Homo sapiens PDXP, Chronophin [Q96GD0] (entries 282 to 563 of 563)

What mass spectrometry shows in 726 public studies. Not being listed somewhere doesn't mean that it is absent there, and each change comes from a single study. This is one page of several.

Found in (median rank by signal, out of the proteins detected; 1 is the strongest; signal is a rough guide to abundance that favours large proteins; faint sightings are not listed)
- induced pluripotent stem cells; rank 3600 of 7900 (9 studies, middle half 3500 to 3800)
- DLD-1 cells; rank 3900 of 8900 (3 studies, 3300 to 4300)
- Huh7 xenograft tumor (Homo sapiens with Mus musculus); rank 2700 of 4400 (1 study)
- THP-1 macrophages; rank 3100 of 5500 (5 studies, 2700 to 3200)
- trophectoderm-like cells; rank 3800 of 8600 (1 study)
- liver metastasis; rank 3500 of 7000 (1 study)
- MDA-MB-231 cells; rank 3300 of 6200 (13 studies, middle half 3000 to 4200)
- NT2-D1 cells; rank 2900 of 5000 (1 study)
- AC16 cells; rank 3300 of 6500 (2 studies, 3000 to 3700)
- SNU-C5 cells (Homo sapiens with Escherichia coli); rank 4000 of 9100 (1 study)
- iPSC-derived microglia; rank 3400 of 6700 (2 studies, 3100 to 3700)
- bone marrow plasma cells; rank 2600 of 3900 (1 study)
- blood neutrophils; rank 2600 of 4000 (3 studies, 1600 to 2900)
- exocrine pancreas parenchyma; rank 3200 of 5900 (1 study)
- fibroblasts; rank 3600 of 7300 (1 study)
- transplanted colon organoids; rank 2900 of 4700 (1 study)
- 293T cells (Homo sapiens with Severe acute respiratory syndrome coronavirus 2); rank 3700 of 7600 (1 study)
- MIA PaCa-2 cells; rank 3500 of 6900 (4 studies, 3200 to 4500)
- cancer cell lines; rank 3500 of 6900 (2 studies, 3500 to 3600)
- skin fibroblasts; rank 3600 of 7300 (2 studies, 3400 to 3900)
- pancreatic tumor; rank 3800 of 8200 (2 studies, 3300 to 4400)
- blastocyst; rank 3200 of 5800 (1 study)
- breast; rank 3400 of 6600 (2 studies, 3300 to 3600)
- fibroblasts (Homo sapiens with Murine respirovirus); rank 3600 of 7300 (1 study)
- Burkitt lymphoma tumor; rank 3000 of 4900 (1 study)
- A375R cells; rank 3200 of 5600 (1 study)
- colorectal cancer organoids; rank 3400 of 6400 (1 study)
- KBM-7 cells; rank 3700 of 7500 (1 study)
- PNT1A cells; rank 3100 of 5300 (1 study)
- 293T cells; rank 3700 of 7600 (1 study)
- Kasumi-1 cells; rank 3100 of 5000 (2 studies, 2200 to 3900)
- vertebra; rank 3300 of 5700 (1 study)
- BT-474 cells; rank 3800 of 8000 (2 studies, 3400 to 4200)
- pancreatic stellate cells; rank 2800 of 4200 (1 study)
- D283 Med cells; rank 4200 of 9600 (1 study)
- U937 cells; rank 3500 of 6400 (3 studies, 3000 to 4200)
- ovarian tumor; rank 3900 of 8100 (2 studies, 3600 to 4200)
- cancer-associated fibroblasts; rank 3600 of 6700 (2 studies, 3500 to 3600)
- H441 cells; rank 3900 of 7700 (2 studies, 3800 to 3900)
- kidney cortex; rank 3500 of 6200 (1 study)
- microglia; rank 3800 of 7200 (1 study)
- SNU-C5 cells; rank 3900 of 8000 (1 study)
- iPSC-derived midbrain progenitor cells; rank 3600 of 6700 (1 study)
- mesenchymal stem cells; rank 3900 of 7500 (1 study)
- OKF6/TERT1 cells; rank 2900 of 4100 (1 study)
- brain endothelial cells; rank 4100 of 8500 (1 study)
- A549-ACE2 cells; rank 3200 of 5100 (1 study)
- VCaP cells; rank 3600 of 6300 (2 studies, 2900 to 4200)
- Calu-3 cells; rank 3900 of 7400 (2 studies, 2900 to 4900)
- OCI-Ly1 cells; rank 4000 of 7900 (1 study)
- dermal fibroblasts; rank 3600 of 6100 (4 studies, 3000 to 4500)
- A549-ACE2 cells (Homo sapiens with Severe acute respiratory syndrome coronavirus 2); rank 3300 of 5200 (1 study)
- aortic endothelial cells; rank 4200 of 8600 (1 study)
- MCF10A cells; rank 4000 of 7400 (3 studies, 3800 to 5000)
- metastatic pancreatic ductal adenocarcinoma tumor; rank 3900 of 7000 (1 study)
- pancreatic duct-like organoids; rank 3300 of 5000 (2 studies, 2600 to 4000)
- UM-UC-3 cells; rank 3300 of 5200 (1 study)
- ovarian clear cell carcinoma cells; rank 3600 of 6100 (1 study)
- intestinal epithelial cell monolayers; rank 3500 of 5500 (1 study)
- liver endothelial cells; rank 4300 of 8400 (1 study)
- embryonic stem cells; rank 4200 of 8100 (4 studies, 2500 to 4800)
- Ewing sarcoma xenograft tumors (Homo sapiens with Mus musculus); rank 3500 of 5600 (1 study)
- tumor; rank 3700 of 6200 (1 study)
- Huh7 cells (Homo sapiens with SARS coronavirus); rank 3800 of 6500 (1 study)
- U1 cells (Homo sapiens with Human immunodeficiency virus 1); rank 3800 of 6400 (1 study)
- SUM159PT cells; rank 3700 of 6000 (2 studies, 3600 to 3700)
- Hep3B2.1-7 cells; rank 3800 of 6600 (1 study)
- lung tumor; rank 3900 of 6800 (2 studies, 3600 to 4200)
- patient-derived tumoroids; rank 3900 of 6600 (1 study)
- HUVEC; rank 4500 of 8900 (2 studies, 4100 to 4800)
- giant cell tumor of bone cells; rank 4000 of 7000 (1 study)
- AMO-1 cells; rank 3400 of 5300 (1 study)
- DKFZ-BT66 cells; rank 3600 of 5700 (1 study)
- lung endothelial cells; rank 4400 of 8500 (1 study)
- SK-MEL-147 cells; rank 4300 of 8000 (1 study)
- SCaBER cells; rank 3500 of 5400 (1 study)
- blood outgrowth endothelial cells; rank 4400 of 8300 (1 study)
- colon cancer cells; rank 3800 of 6100 (1 study)
- HT-1080 cells; rank 4400 of 8500 (2 studies, 4300 to 4600)
- A673 cells; rank 3700 of 5900 (2 studies, 3500 to 3900)
- pancreatic cancer cells; rank 4100 of 7000 (2 studies, 3900 to 4200)
- iPSC-derived cardiac cells; rank 4000 of 6800 (1 study)
- colorectal tumor; rank 4900 of 10000 (1 study)
- OV81.2 cells; rank 4100 of 7200 (1 study)
- Huh7 cells; rank 4200 of 7600 (7 studies, 2400 to 4700)
- peripheral blood leukemia cells; rank 3700 of 5700 (2 studies, 3600 to 3700)
- kidney endothelial cells; rank 4500 of 8500 (1 study)
- foreskin fibroblasts; rank 4600 of 9000 (1 study)
- HCT-15 cells; rank 3800 of 5900 (2 studies, 3100 to 4400)
- cardiac endothelial cells; rank 4500 of 8400 (1 study)
- A549 cells; rank 4300 of 7700 (10 studies, middle half 3600 to 5100)
- Calu-3 cells (Homo sapiens with Severe acute respiratory syndrome coronavirus 2); rank 4300 of 7400 (3 studies, 2900 to 4800)
- SEM cells; rank 4500 of 8100 (1 study)
- hTERT RPE-1 cells; rank 4400 of 7800 (2 studies, 3900 to 4800)
- cultured adipocytes; rank 3800 of 6000 (1 study)
- HEL cells; rank 3700 of 5500 (1 study)
- GP2d cells; rank 4100 of 6700 (1 study)
- iPSC-derived macrophages; rank 4200 of 7200 (2 studies, 2200 to 6200)
- KG-1 cells; rank 3900 of 6000 (1 study)
- OE33 cells; rank 3700 of 5500 (1 study)
- LGG275 astrocytoma cells; rank 3600 of 5300 (1 study)
- testis; rank 3800 of 5700 (1 study)
- DU145 cells; rank 4000 of 6200 (2 studies, 3800 to 4100)
- stem cell-derived cerebral organoids; rank 3800 of 5600 (1 study)
- pluripotent stem cells; rank 3800 of 5600 (1 study)
- NCI-H660 cells; rank 4900 of 9500 (1 study)
- naive T cells; rank 3700 of 5400 (1 study)
- NCI-H1975 cells; rank 4500 of 7900 (1 study)
- Huh7 cells (Homo sapiens with Severe acute respiratory syndrome coronavirus 2); rank 4400 of 7600 (1 study)
- lentoid bodies; rank 4800 of 8700 (1 study)
- DKFZ-BT40 cells; rank 3900 of 5600 (1 study)
- MRC-5 cells (Homo sapiens with Simian adenovirus Y25 with Severe acute respiratory syndrome coronavirus 2); rank 4000 of 5900 (1 study)
- GAMG cells; rank 4400 of 7400 (1 study)
- A549 cells (Homo sapiens with Influenza A virus); rank 4800 of 8600 (3 studies, 3600 to 5000)
- WM239A cells; rank 4400 of 7200 (1 study)
- MRC-5 cells; rank 4000 of 5900 (1 study)
- pleura; rank 3900 of 5500 (1 study)
- liver sinusoidal endothelial cells; rank 4300 of 6800 (1 study)
- NB4 cells; rank 4000 of 6000 (1 study)
- SNU-423 cells; rank 4300 of 6600 (1 study)
- cervical squamous cell carcinoma cells; rank 4200 of 6300 (1 study)
- EOL-1 cells; rank 4000 of 5900 (1 study)
- bone marrow mesenchymal stem cells; rank 4500 of 7100 (1 study)
- LNCaP AI cells; rank 4400 of 6700 (1 study)
- ARPE-19 cells; rank 4300 of 6600 (2 studies, 3000 to 5700)
- synovial membrane; rank 4500 of 7000 (1 study)
- HT-29 cells; rank 5100 of 9100 (3 studies, 2800 to 6000)
- RC-K8 cells; rank 4800 of 7800 (1 study)
- Caco-2 cells (Homo sapiens with Severe acute respiratory syndrome coronavirus 2); rank 4700 of 7400 (1 study)
- AsPC-1 cells; rank 4500 of 6700 (1 study)
- EBC-1 cells; rank 4600 of 7100 (1 study)
- hepatic stellate cells; rank 4400 of 6400 (1 study)
- BLM cells; rank 4800 of 7700 (1 study)
- Huh7 cells (Homo sapiens with MERS coronavirus); rank 4600 of 6900 (1 study)
- PANC-1 cells; rank 5000 of 8200 (2 studies, 4800 to 5300)
- NCI-H929 cells; rank 5200 of 8500 (1 study)
- mesangial cells; rank 4600 of 6800 (1 study)
- MEL202 R625G-DEG cells; rank 5000 of 7900 (1 study)
- U-87 MG cells; rank 5000 of 7900 (2 studies, 5000 to 5100)
- osteoblasts; rank 4800 of 7100 (1 study)
- embryoid bodies; rank 4900 of 7200 (1 study)
- iPSC-derived astrocytes (Homo sapiens with JC polyomavirus); rank 5100 of 7600 (1 study)
- HaCaT cells; rank 5600 of 9000 (2 studies, 5400 to 5700)
- gastric cancer cell lines; rank 5100 of 7500 (1 study)
- HFFF-TERT fibroblasts (Homo sapiens with Human betaherpesvirus 5); rank 5200 of 7800 (1 study)
- LM2 cells; rank 5100 of 7400 (1 study)
- MCF7 and T47D cells; rank 5200 of 7400 (1 study)
- BT-549 cells; rank 5200 of 7500 (1 study)
- MAST109 cells; rank 5800 of 8700 (1 study)
- endothelial colony forming cells; rank 5700 of 8300 (1 study)
- kidney tubular epithelial cells; rank 6100 of 9200 (1 study)
- KCNR cells; rank 6100 of 8700 (1 study)

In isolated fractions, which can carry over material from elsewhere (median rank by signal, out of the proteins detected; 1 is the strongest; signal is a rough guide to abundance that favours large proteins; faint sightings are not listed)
- brain, total lysate; rank 200 of 1100 (1 study)
- white matter, extracellular vesicles; rank 380 of 3500 (1 study)
- angular gyrus, Sarkosyl-soluble fraction; rank 460 of 4000 (1 study)
- angular gyrus, sarkosyl-insoluble fraction; rank 590 of 4000 (1 study)
- hippocampus, lysis buffer extract; rank 620 of 4300 (1 study)
- glioblastoma cells, culture medium; rank 460 of 2300 (1 study)
- MDS-L cells, nucleus; rank 640 of 2400 (1 study)
- fetal cortex cerebroids, cellular CHAPS-soluble fraction; rank 740 of 2700 (1 study)
- cerebral cortex, synaptoneurosomes; rank 1100 of 5400 (1 study)
- retina, lysis buffer extract; rank 1100 of 4400 (1 study)
- HEK293F cells, cytoplasm; rank 1300 of 5700 (1 study)
- neuroblastoma xenograft, plasma membrane; rank 1200 of 4200 (1 study)
- SW480 cells, culture medium; rank 1400 of 5100 (1 study)
- LAPC-4 cells, extracellular vesicles; rank 1700 of 5600 (1 study)
- IMR-90 cells, insoluble fraction; rank 1900 of 7300 (1 study)

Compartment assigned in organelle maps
- cytosol; U2OS cells, Flp-In 293 cells, HEK293 cells, SGBS adipocytes, SGBS preadipocytes, iNeurons, A549 cells

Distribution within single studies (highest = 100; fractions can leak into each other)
- haematopoietic and lymphoid cancer cell lines 100, skin cancer cell lines 75, liver cancer cell lines 65, bone cancer cell lines 64, down to biliary tract cancer cell lines 27
- MDA-MB-157 cells 100, HCC1143 cells 85, HCC1419 cells 75, SUM149PT cells 65, down to BT-20 cells 48
- hepatocytes 100, Kupffer cells 22, hepatic stellate cells 18, liver sinusoidal endothelial cells 13
- SK-MEL-1 cells 100, SH-4 cells 75, SK-MEL-3 cells 63, A375 cells 58, down to RPMI-7951 cells 34
- COR-L24 cells 100, TT cells 26, KYSE-270 cells 1, SU.86.86 cells 1
- subplate 100, cerebellar white matter 85, cerebral cortex 74, striatum 68, down to medial ganglionic eminence 25
- Jurkat cells 100, HEK293T cells 62, SK-N-AS cells 22, CAL-33 cells 20
- HepG2 cells 100, Hep3B cells 59, HuH-1 cells 47, Huh7 cells 44, down to HuH-6 cells 23
- Jurkat cells 100, K562 cells 78, SK-MEL-2 cells 57, LPS141 cells 42, down to A431 cells 15
- HepG2 cells 100, Hep3B cells 59, HuH-1 cells 47, Huh7 cells 44, down to Huh-6 cells 23
- CaOV3 cells 100, SK-OV-3 cells 90, A2780 cells 87, KURAMOCHI cells 85, down to NIH:OVCAR-3 cells 37
- fractions of neural stem cells: cytosol 100, whole 86, nucleus 18
- fractions of MDA-MB-231 cells: large extracellular vesicles 100, motile vesicles 61, blebbisomes 51, small extracellular vesicles 49

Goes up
- 22Rv1 prostate cancer cells vs benign RWPE-1 cells, both in MEM — human 22Rv1 prostate cancer cells vs human RWPE-1 benign prostate epithelial cells — 3.8× (n=3)
- 7 days storage vs immediate processing, citrate tube — large extracellular vesicles isolated from blood plasma of healthy adults — quantified only in Citrate 7 d (n=3)
- SARS-CoV-2 infection (24 h) vs mock — human Calu-3 cells — 1.8× (n=3)
- day 70 vs day 0 of differentiation — human cerebral organoids derived from stem cells — 1.6× (n=4)
- day 120 vs day 0 of differentiation — human cerebral organoids derived from stem cells — 1.7× (n=4)
- neurons vs neural progenitor cells — cortical neurons differentiated from human induced pluripotent stem cells vs neural progenitor cells differentiated from human induced pluripotent stem cells — 2.5× (n=6)
- cortical organoids (IDMA medium) vs undifferentiated iPSCs — 10-week cortical organoids differentiated from human induced pluripotent stem cells vs human induced pluripotent stem cells (UCLiOO017-A-1 line) — 17× (n=3)
- cortical organoids (BrainPhys medium) vs undifferentiated iPSCs — 10-week cortical organoids differentiated from human induced pluripotent stem cells vs human induced pluripotent stem cells (UCLiOO017-A-1 line) — 7.5× (n=3)
- 14 days of differentiation (PBS) vs undifferentiated — human neural stem cells differentiated in culture for 14 days vs human neural stem cells in culture — 1.8× (n=3)
- 30 days of differentiation vs undifferentiated stem cells — human neocortex-derived neuroepithelial stem cell cultures — 2.4× (n=3)
- 60 days of differentiation vs undifferentiated stem cells — human neocortex-derived neuroepithelial stem cell cultures — 1.9× (n=3)
- 90 days of differentiation vs undifferentiated stem cells — human neocortex-derived neuroepithelial stem cell cultures — 2.1× (n=3)
- 120 days of differentiation vs undifferentiated stem cells — human neocortex-derived neuroepithelial stem cell cultures — 1.5× (n=2)
- embryoid bodies vs iPSCs — embryoid bodies differentiated from human hi12 iPSCs vs human hi12 induced pluripotent stem cells — 1.3× (n=3)
- hypoxia (1% O2, 1 week) vs normoxia (21% O2) — human HEK293 wild-type cells — 1.7× (n=3)
- MG132 vs DMSO in cysteine-free medium — human HEK293T cells — 1.7× (n=4)
- 14 days on 3D PDMS scaffolds vs day 0 — CD34-positive hematopoietic stem cells from mobilized peripheral blood of healthy donors, expanded in vitro — 1.6× (n=4)
- HNF4A DNA-binding domain deletion vs wild type, at day 9 — hepatic progenitor cells (day 9 of differentiation) derived from human embryonic stem cells — 2× (n=4)
- PHD2 and GSTP1 double knockout vs control — human HT29 colorectal cancer cells — 1.6× (n=3)
- SARS-CoV infection (48 h) vs mock — human Huh7 hepatoma cells — 1.4× (n=3)
- Ngn2-induced neurons (18 days) vs hiPSCs — human hiPSC-derived Ngn2-induced neurons vs human hiPSCs — 7.7× (n=2)
- differentiation time point 10 vs time point 1 — human iPSC-derived NGN2-induced glutamatergic neurons — 3.2× (n=2)
- day 2 vs day 0 of neuronal differentiation — H9 human embryonic stem cells differentiating into induced neurons by NGN2 induction — 1.6× (n=2)
- day 4 vs day 0 of neuronal differentiation — H9 human embryonic stem cells differentiating into induced neurons by NGN2 induction — 2.1× (n=2)
- day 6 vs day 0 of neuronal differentiation — H9 human embryonic stem cells differentiating into induced neurons by NGN2 induction — 2.6× (n=2)
- day 8 vs day 0 of neuronal differentiation — H9 human embryonic stem cells differentiating into induced neurons by NGN2 induction — 3.9× (n=2); this study has 4 more such comparisons
- 9 days of differentiation vs undifferentiated iPSCs — human iPSC-derived NGN2-induced glial-free excitatory neurons (igNeurons) differentiated from iPSCs — 7.4× (n=3)
- day 40 neurons vs undifferentiated iPSCs — human iPSC-derived NGN2-induced glial-free excitatory neurons (igNeurons) differentiated from iPSCs — 9.2× (n=3)
- day 7 of neuronal induction vs undifferentiated iPSCs — human iPSC-derived cells carrying doxycycline-inducible NGN2, cultured feeder-free — 4× (n=3)
- day 14 of neuronal induction vs undifferentiated iPSCs — human iPSC-derived cells carrying doxycycline-inducible NGN2, cultured feeder-free — 4.1× (n=3)
- iPSC 201B7 vs parental dermal fibroblasts — human induced pluripotent stem cells 201B7 vs human dermal fibroblasts HDF1388 in culture — 1.6× (n=3)
- day 3 of neuronal differentiation vs undifferentiated iPSCs — human KOLF2.1J iPSCs differentiated into neurons in culture — 2.6× (n=5)
- day 7 of neuronal differentiation vs undifferentiated iPSCs — human KOLF2.1J iPSCs differentiated into neurons in culture — 3.1× (n=5)
- day 10 of neuronal differentiation vs undifferentiated iPSCs — human KOLF2.1J iPSCs differentiated into neurons in culture — 4.5× (n=5)
- day 14 of neuronal differentiation vs undifferentiated iPSCs — human KOLF2.1J iPSCs differentiated into neurons in culture — 6.2× (n=5); this study has 2 more such comparisons
- day 5 vs day 0 of doxycycline-induced NGN3 differentiation — human NGN3-inducible iPSC-derived neurons (NGN3m line) differentiated in culture — quantified only in Day 5 (n=3)
- differentiation day 4 (96 h) vs proliferating myoblasts (day -1) — immortalized human KM155C25 skeletal muscle satellite cells — 1.4× (n=3)
- LNCaP prostate cancer cells vs benign RWPE-1 cells, both in MEM — human LNCaP prostate cancer cells vs human RWPE-1 benign prostate epithelial cells — 3.4× (n=3)
- day 15 of differentiation vs day 0, wild type — human LUHMES cells differentiated towards neurons in culture — 3.1× (n=3)
- large cell neuroendocrine carcinoma vs adenocarcinoma — early-stage non-small cell lung cancer tumours — 1.3× (n=10)
- STARD7 shRNA knockdown vs control shRNA — human MCF7 breast cancer cells — 1.8× (n=3)
- differentiation time point 10 vs time point 1 — human iPSC-derived patterned motor neurons — 6.6× (n=2)
- CREB knockdown vs control — human neuroblastoma cells — 2.2× (n=3)
- 5 uM brequinar (7 days) vs DMSO — human PaTu-8902 pancreatic cancer cells — 1.9× (n=3)
- PC3 prostate cancer cells vs benign RWPE-1 cells, both in MEM — human PC3 prostate cancer cells vs human RWPE-1 benign prostate epithelial cells — 2.7× (n=3)
- day 18 vs day 0 of neuronal induction, 2D culture — human ReNcell neural stem cells differentiated into neurons — 1.8× (n=2)
- synovial sarcoma vs undifferentiated pleomorphic sarcoma — formalin-fixed paraffin-embedded soft tissue sarcoma tumours from patients — 1.7× (n=8)
- 8 days vs 0 min of differentiation — human pluripotent stem cells differentiating into cerebral organoids — 1.5× (n=4)
- early-onset Alzheimer's disease vs age-matched cognitively unimpaired younger controls — post-mortem middle temporal lobe grey matter from human donors — 2.1× (n=11)
- type B3 thymoma vs type A thymoma — human thymus tissue — quantified only in thymoma B3 (n=5)
- DON plus prostratin vs untreated — human U937 promonocytic cells — 1.3× (n=3)
- reconditioning with whole blood vs decellularized — tissue-engineered human veins — 2.2× (n=15)

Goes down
- EBV infection (2 days) vs uninfected — primary B cells isolated from human peripheral blood and cultured — 1.5× (n=3)
- EBV infection (4 days) vs uninfected — primary B cells isolated from human peripheral blood and cultured — 1.3× (n=3)
- EBV infection (7 days) vs uninfected — primary B cells isolated from human peripheral blood and cultured — 1.6× (n=3)
- EBV infection (14 days) vs uninfected — primary B cells isolated from human peripheral blood and cultured — 1.6× (n=3)
- EBV infection (28 days) vs uninfected — primary B cells isolated from human peripheral blood and cultured — 1.6× (n=3)
- neoplastic parenchyma vs histologically healthy acinar parenchyma — microdissected parenchymal regions of pancreas from pancreatic ductal adenocarcinoma patients — 2× (n=9)
- day 11 vs day 7 of culture — human hematopoietic stem cells cultured ex vivo — 2.4× (n=4)
- MG132 (from 2 h after infection) vs no MG132, in vaccinia virus infection at 12 h — human HFFF-TERT fibroblasts — 1.3× (n=3)
- day 17 of differentiation vs day 0 — human induced pluripotent stem cells differentiated into keratinocytes in culture — 2.5× (n=5)
- HSV-1 (MOI 1, 5 days) vs mock infection — human iPSC-derived (KOLF2.1J) neurons differentiated for 21 days — 1.6× (n=3)
- day 7 of differentiation vs day 0 iPSCs — human Ff-I01 iPSCs differentiated into hepatocyte-like cells in 2D culture — 2.2× (n=3)
- day 9 of differentiation vs day 0 iPSCs — human Ff-I01 iPSCs differentiated into hepatocyte-like cells in 2D culture — 1.9× (n=3)
- day 11 of differentiation vs day 0 iPSCs — human Ff-I01 iPSCs differentiated into hepatocyte-like cells in 2D culture — 2.3× (n=3)
- day 13 of differentiation vs day 0 iPSCs — human Ff-I01 iPSCs differentiated into hepatocyte-like cells in 2D culture — 2× (n=3); this study has 2 more such comparisons
- chronic BRAF-inhibitor resistant vs parental, both DMSO-treated — human K029A melanoma cells — 1.9× (n=3)
- hypoxia (1% O2, 48 h) then 5-day normoxic recovery vs normoxia at day 25 — iPSC-derived kidney organoids at day 25 of differentiation — 1.8× (n=4)
- hepatocellular carcinoma tumor vs adjacent non-tumor tissue — liver tissue from patients with hepatocellular carcinoma — 1.9× (n=124)
- lymphocyte-rich hepatocellular carcinoma vs adjacent normal tissue — formalin-fixed paraffin-embedded liver tissue from patients with hepatocellular carcinoma — 1.8× (n=13)
- severe alcohol-related hepatitis vs healthy liver — RIPA-soluble protein fraction of human liver tissue — 1.6× (n=11)
- day 59 duct-like organoids vs day 13 pancreatic progenitors — pancreatic cells differentiated in vitro from human embryonic stem cell line HUES8 — 1.5× (n=3)
- long-term zinc treatment vs untreated — human PC-3 prostate cancer cells — 1.8× (n=3)
- day 18 vs day 0 of neuronal induction, 3D culture — human ReNcell neural stem cells differentiated into neurons — 2× (n=2)
- Semliki Forest virus infection vs mock — human THP-1 cells — 1.6× (n=4)
- 2% DMSO vs N2B27 medium without DMSO — human naive pluripotent stem cells differentiated in 2D culture toward trophectoderm — 1.6×

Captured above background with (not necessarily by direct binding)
- UXT BioID vs EGFP BioID, with FBS — streptavidin pull-downs of BioID-labelled proteins from human Flp-In T-REx 293 cells — 2.1× (n=3)
- UXT BioID vs EGFP BioID, starvation — streptavidin pull-downs of BioID-labelled proteins from human Flp-In T-REx 293 cells — 2.2× (n=3)
- StcE E447D pull-down vs unenriched lysate — StcE E447D mucin pull-downs from human SK-BR-3 breast cancer cell lysate vs human SK-BR-3 breast cancer cell lysate — 20× (n=3)

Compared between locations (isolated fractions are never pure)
- density fraction 4 (endo-lysosomal-enriched EVs) vs fraction 1 (plasma membrane-enriched EVs) — extracellular vesicles isolated by density gradient from postmortem brain tissue of individuals with Alzheimer's disease — 2.2× lower (n=8)
- density fraction 7 (mitochondria-enriched EVs) vs fraction 4 (endo-lysosomal-enriched EVs) — extracellular vesicles isolated by density gradient from postmortem brain tissue of individuals with Alzheimer's disease — 2.2× lower (n=8)
- density fraction 8 vs fraction 1 — extracellular vesicles isolated by density gradient from postmortem brain tissue of individuals with Alzheimer's disease — 3.9× lower (n=5)
- nucleus vs cytosol, resting cells — Homo sapiens CD4+ T cells — 3.5× lower (n=3)
- membrane/organelle fraction vs cytosol, resting cells — Homo sapiens CD4+ T cells — 3× lower (n=3)
- isolated cerebral vessels vs bulk cortical tissue — cortical brain tissue of healthy adult humans — 9.8× lower (n=4)
- cortical plate vs ventricular zone — microdissected layers of human developing neocortex — 4.8× higher (n=4, technical repeats)
- FOXJ1-positive vs FOXJ1-negative epithelium — laser-microdissected epithelial cells from human fallopian tube lesions and high-grade serous carcinoma — 1.6× higher (n=25)
- nuclear fraction vs cytoplasmic fraction — Homo sapiens HEK293F cells — quantified only in cytoplasm input (n=4)
- microsomes vs cell lysate — human HEK293T cells expressing cleavable epitope-tagged REEP5 — 1.8× lower (n=3)
- hepatic stellate cells vs hepatocytes — Homo sapiens — 5.5× lower (n=3)
- HepG2 cells vs PH5CH hepatocytes — Homo sapiens — 2.7× higher (n=3)
- hiPS cells vs HEK293 cells, both carrying inducible KRAB-dCas9 — Homo sapiens — 4.6× lower (n=3)
- neurites vs somata, wild-type ZNF804A — Homo sapiens iPSC-derived cortical neurons — 2× higher (n=5)
- KURAMOCHI vs NIHOVCAR3 cells — Homo sapiens — 2.2× higher (n=6)
- liver sinusoidal endothelial cells vs hepatocytes — Homo sapiens — 7.7× lower (n=3)
- nucleus vs whole cell input — human neural stem cells — 3.6× lower (n=4)
- nucleus vs cytosol — human neural stem cells — 5.1× lower (n=4)
- hSYN1::dTomato+ neurons vs SOX2::EGFP+ progenitors at day 60 — Homo sapiens — 1.7× higher (n=3)
- hSYN1::dTomato+ neurons vs SOX2::EGFP+ progenitors at day 90 — Homo sapiens — 2.1× higher (n=3)
- hSYN1::dTomato+ neurons vs SOX2::EGFP+ progenitors at day 120 — Homo sapiens — 1.7× higher (n=3)
- islets vs exocrine tissue, non-pregnant — Homo sapiens — 1.9× higher (n=6)